## Arabidopsis thaliana Serine/threonine-protein kinase STN8, chloroplastic (STN8)

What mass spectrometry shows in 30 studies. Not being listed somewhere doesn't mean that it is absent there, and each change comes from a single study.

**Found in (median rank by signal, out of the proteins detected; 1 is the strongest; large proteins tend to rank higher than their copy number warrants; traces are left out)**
leaf — #1400 of 3100 (5 studies, 400 to 1600)
shoot — #2000 of 4100 (4 studies, 1200 to 2500)
leaf epidermis (Arabidopsis thaliana with Fusarium graminearum) — #1900 of 3600 (1 study)
seedling — #2500 of 4700 (5 studies, 1100 to 4000)
whole plant — #2800 of 4600 (3 studies, 1600 to 5400)

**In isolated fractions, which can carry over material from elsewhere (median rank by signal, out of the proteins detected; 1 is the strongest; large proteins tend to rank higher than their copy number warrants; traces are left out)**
thylakoid, grana — #48 of 240 (1 study)
leaf, chloroplasts — #160 of 1400 (1 study)
leaf, thylakoid BN-PAGE band 2 — #93 of 440 (1 study)
leaf, thylakoid BN-PAGE band 1 — #96 of 460 (1 study)
leaf, thylakoid BN-PAGE band 3 — #100 of 380 (1 study)
chloroplasts — #320 of 3700 (1 study)
shoot, thylakoids — #290 of 2600 (1 study)
leaf, thylakoid membranes — #280 of 1100 (3 studies, 250 to 440)
leaf nuclei, nuclear extract — #410 of 1600 (1 study)

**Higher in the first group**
whole seedlings of Arabidopsis thaliana Col-0 grown 3 days in the dark | 24 h white light vs 0 h (etiolated) | 4x (n=3)
whole seedlings of Arabidopsis thaliana Col-0 grown 3 days in the dark | 48 h white light vs 0 h (etiolated) | 6.1x (n=3)
whole seedlings of Arabidopsis thaliana Col-0 grown 3 days in the dark | 72 h white light vs 0 h (etiolated) | 7.2x (n=3)
whole seedlings of Arabidopsis thaliana Col-0 grown 3 days in the dark | 96 h white light vs 0 h (etiolated) | 9x (n=3)

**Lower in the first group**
leaves of 28-day-old Arabidopsis thaliana plants | pNHP1 line vs wild type | 2.4x (n=3)
leaves of 28-day-old Arabidopsis thaliana plants | pNHP2 line vs wild type | 2x (n=3)
leaves of 5-week-old Arabidopsis thaliana Col-0 plants | 8 h high light vs normal light | 2.7x (n=4)
seedlings of Arabidopsis thaliana Col-0 | gun1-101 clpc1 double mutant (20 days) vs wild type (11 days) | 1.9x (n=3)
seedlings of Arabidopsis thaliana Col-0 | 150 mM NaCl for 2 days vs untreated, in Col-0 | 2.3x (n=3)
6-day-old Arabidopsis thaliana Col-0 seedlings | lincomycin vs untreated, in Col-0 | quantified only in Col-0 control (n=3)
shoots of 14-day-old Arabidopsis thaliana seedlings grown on MS Gelzan plates | proUBQ10::sfGFP-MfnG (OMY-producing) vs wild type | 1.7x (n=3)

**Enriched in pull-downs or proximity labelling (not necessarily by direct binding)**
anti-GFP pull-downs from leaves of adult Arabidopsis thaliana plants inoculated with Pseudomonas syringae pv. tomato DC3000 (HopZ1a) | YFP-RH3 pull-down vs untransformed control, Pst DC3000 (HopZ1a) inoculated | 2.9x (n=3)